== Spty2d1 (Protein SPT2 homolog) in Mus musculus ==

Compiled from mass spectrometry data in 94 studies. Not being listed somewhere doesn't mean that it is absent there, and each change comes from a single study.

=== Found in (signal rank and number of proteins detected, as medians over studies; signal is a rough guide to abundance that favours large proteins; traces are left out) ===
* E0771 cells | #1300 of 6000 (1 study)
* induced regulatory T cells | #1100 of 3800 (1 study)
* activated CD4+ T cells | #2000 of 4600 (2 studies, 1800 to 2200)
* T cells | #2600 of 7400 (1 study)
* hepatoma cells | #2800 of 8600 (1 study)
* B16 cells | #2500 of 5600 (1 study)
* cancer-associated fibroblasts | #2500 of 5500 (1 study)
* Th17 cells | #2800 of 6000 (1 study)
* Th2 cells | #3100 of 7200 (2 studies, 2900 to 3300)
* spinal cord macrophages | #3500 of 8400 (1 study)
* cortical neurons | #3700 of 8600 (1 study)
* hepatocytes | #3600 of 7600 (3 studies, 2100 to 3900)
* blood progenitor cells | #3800 of 8300 (1 study)
* lung adenocarcinoma cells | #3100 of 5500 (1 study)
* lung fibroblasts | #3500 of 7100 (1 study)
* lymph node T cells | #3500 of 7000 (1 study)
* pancreatic cancer cells | #3600 of 7100 (1 study)
* CD8+ T cells | #3600 of 6800 (9 studies, middle half 3200 to 4200)
* natural killer cells | #3000 of 4600 (1 study)
* LLC cells | #3300 of 5500 (1 study)
* NIH-3T3 cells | #3500 of 6200 (2 studies, 2400 to 4700)
* microglia | #3800 of 7000 (5 studies, 3300 to 6600)
* cytotoxic T cells | #3700 of 6800 (3 studies, 3400 to 3800)
* kidney tubules | #3500 of 6100 (2 studies, 2800 to 4300)
* femur | #3600 of 6200 (1 study)
* pancreatic epithelial cells | #3400 of 5400 (1 study)
* colon epithelial cells | #3800 of 6800 (1 study)
* bone marrow inflammatory monocytes | #3800 of 6700 (1 study)
* liver | #3700 of 6400 (7 studies, 860 to 6200)
* CD4+ T cells | #4000 of 7200 (4 studies, 2000 to 4900)
* pelvis | #3700 of 6100 (1 study)
* forearm bone | #3800 of 6400 (1 study)
* activated B cells | #4400 of 7800 (2 studies, 3400 to 5400)
* embryonic fibroblasts | #4100 of 6800 (6 studies, 3800 to 5300)
* ML-1 cells | #4200 of 7000 (1 study)
* thymus | #4500 of 7900 (2 studies, 4400 to 4600)
* J774A.1 cells | #4100 of 5900 (1 study)
* hypothalamus | #4100 of 6000 (1 study)
* embryonic stem cells | #4200 of 6100 (2 studies, 3400 to 4900)
* immortalized bone marrow-derived macrophages | #4300 of 6300 (1 study)
* spleen | #4700 of 7500 (3 studies, 2800 to 5300)
* anterior presomitic mesoderm | #5200 of 7800 (1 study)
* primary neurons | #5700 of 9200 (1 study)
* spinal cord stem cell cultures | #5300 of 7700 (1 study)
* somites | #5400 of 7800 (1 study)
* posterior presomitic mesoderm | #5400 of 7800 (1 study)
* kidney | #6600 of 11000 (1 study)

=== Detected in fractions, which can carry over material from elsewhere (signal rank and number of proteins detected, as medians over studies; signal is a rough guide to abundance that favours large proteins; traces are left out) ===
* embryonic stem cells, chromatin | #1800 of 7900 (1 study)

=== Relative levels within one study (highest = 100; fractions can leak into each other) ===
* 8-cell embryo 100, blastocyst 96, morula 91, 4-cell embryo 57, down to MII oocytes 29
* microglia 100, BV-2 cells 14, cultured microglia 9

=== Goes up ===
* mouse oocytes and preimplantation embryos; 8-cell embryo vs 4-cell embryo: 1.8-fold (n=3)
* primary B cells from mouse lymph nodes, activated in culture; LPS + IL-4 stimulation vs naive: 5.1-fold (n=3)
* primary B cells from mouse lymph nodes; activated vs naive: 4.1-fold (n=3)
* CD19+ B cells sorted from lymph nodes of adult C57BL/6 mice; LPS and IL-4 (24 h) vs naive: 2.7-fold (n=3)
* B cells purified from lymph nodes of adult C57BL/6 mice; anti-CD40 + IL-4 (40 h) vs naive: 1.7-fold (n=3)
* B cells purified from lymph nodes of adult C57BL/6 mice; anti-IgM (40 h) vs naive: 1.6-fold (n=3)
* B cells purified from lymph nodes of adult C57BL/6 mice; anti-IgM + anti-CD40 (40 h) vs naive: 1.6-fold (n=3)
* B cells purified from lymph nodes of adult C57BL/6 mice; anti-IgM + anti-CD40 + IL-4 (40 h) vs naive: 1.7-fold (n=3)
* B cells purified from lymph nodes of adult C57BL/6 mice; anti-IgM + IL-4 (40 h) vs naive: 1.8-fold (n=3)
* CD8+ T cells from wild-type mice; CD3/CD28 stimulation for 48 h vs not stimulated, Foxk1 knockout: 1.6-fold (n=4)
* cultured mouse cells with mutant ZNG1 vs cultured mouse cells with wild-type ZNG1; ZNG1 mutant vs wild type, both with Beng50: 1.5-fold (n=4)
* epiblast-like cells differentiated for 48 h from mouse J1 embryonic stem cells vs naive mouse J1 embryonic stem cells cultured in 2i/LIF; epiblast-like cells (48 h differentiation) vs naive embryonic stem cells, both wild type: 4-fold (n=3)
* mouse embryonic stem cell-derived gastruloids; 48 h vs 0 h: 1.6-fold (n=3)
* mouse embryonic stem cell-derived gastruloids; 72 h vs 0 h: 1.6-fold (n=3)
* mouse Hepa1-6 hepatoma cells; 6-AN/Cys@ZIF-8 (24 h) vs untreated: 1.9-fold (n=4)
* immortalized adult-derived mouse microglial (IMG) cells; LPS (24 h) vs untreated, in wild type cells: 1.6-fold (n=3)
* immortalized adult-derived mouse microglial (IMG) cells; LPS (24 h) vs untreated, in Kdm5b knockout cells: 1.8-fold (n=3)
* intestinal epithelial cells isolated from the colon of mice; wild-type Citrobacter rodentium infection vs uninfected: 1.7-fold (n=2)
* mouse embryonic fibroblast (MEF) cells; osmotic stress (sucrose 450 mosm/L, 24 h) vs control medium, both mock transfected: 2.3-fold (n=5)
* mouse embryonic fibroblast (MEF) cells; osmotic stress (sucrose 450 mosm/L, 24 h) vs control medium, both Bpgm knockdown: 1.6-fold (n=5)
* MutuDC dendritic cell line from mouse; CpG vs mock: 2.2-fold (n=3)
* mouse NIH-3T3 fibroblasts; valinomycin vs vehicle: quantified only in Valinomycin (n=3)
* sorted male germ cells from mouse testis; early pachytene vs zygotene spermatocytes: 2.7-fold (n=3)

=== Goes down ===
* primary B cells from mouse lymph nodes, activated in culture; rapamycin vs no rapamycin, both with anti-IgM + anti-CD40 + IL-4: 1.9-fold (n=3)
* cytoplasmic fraction of bone marrow cells from INR leukemic mice co-cultured with bone marrow endothelial cells; Compound 27 Elovl1 inhibitor (5 days) vs vehicle: 2-fold (n=3)
* sorted CD45-intermediate B220-intermediate IgM-negative pro- and pre-B cell precursors from bone marrow of mice; leukemia with heterozygous mutant IL7R vs control pro/pre-B cells: 1.5-fold (n=3)
* sorted CD45-intermediate B220-intermediate IgM-negative pro- and pre-B cell precursors from bone marrow of mice; leukemia with homozygous mutant IL7R vs control pro/pre-B cells: 1.8-fold (n=3)
* in vitro activated cytotoxic T lymphocytes from mouse, maintained in IL-2; cycloheximide vs none, during 4.5 h anti-CD3 restimulation, wild type: 1.6-fold (n=4)
* in vitro activated cytotoxic T lymphocytes from mouse, maintained in IL-2; cycloheximide vs none, during 4.5 h anti-CD3 restimulation, Usp30 knockout: 1.6-fold (n=4)
* quiescent primary lung fibroblasts from mice, grown to confluence in culture; 450 mOsm/l medium vs 350 mOsm/l control, both at 37 °C: 1.8-fold (n=2)
* cultured primary mouse mast cells; IgE, IL-4 and IL-33 vs untreated: 1.7-fold (n=4)
* mouse RAW264.7 macrophage cells; heat stress vs control: 1.7-fold (n=3)
* sorted male germ cells from mouse testis; round spermatids vs late diplotene spermatocytes: 1.7-fold (n=3)

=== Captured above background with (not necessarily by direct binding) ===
* streptavidin pull-downs of biotinylated proteins from S-phase synchronized mouse NIH3T3 cells; MCM2-TurboID pull-down vs control: quantified only in MCM2 (n=2)
* streptavidin pull-downs of biotinylated proteins from S-phase synchronized mouse NIH3T3 cells; POLE3-TurboID pull-down vs control: quantified only in POLE3 (n=2)

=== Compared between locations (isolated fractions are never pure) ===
* Mus musculus; pDC vs cDC1: 1.9-fold higher (n=4)
* Mus musculus; pDC vs cDC2: 1.9-fold higher (n=4)

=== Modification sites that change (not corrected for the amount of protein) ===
* S278 phosphorylation (Q68FG3): ULK1/ULK2 double knockout mouse embryonic fibroblasts; HBSS starvation (1 h) vs fed DMEM, in ULK1-re-expressing cells: 1.8-fold lower (n=5)
* S484 phosphorylation (Q68FG3): quiescent primary lung fibroblasts from mice, grown to confluence in culture; 450 mOsm/l medium vs 350 mOsm/l control, both at 37 °C: 1.7-fold lower (n=2)
* S596 phosphorylation (Q68FG3): quiescent primary lung fibroblasts from mice, grown to confluence in culture; 450 mOsm/l medium vs 350 mOsm/l control, both at 37 °C: 1.4-fold lower (n=2)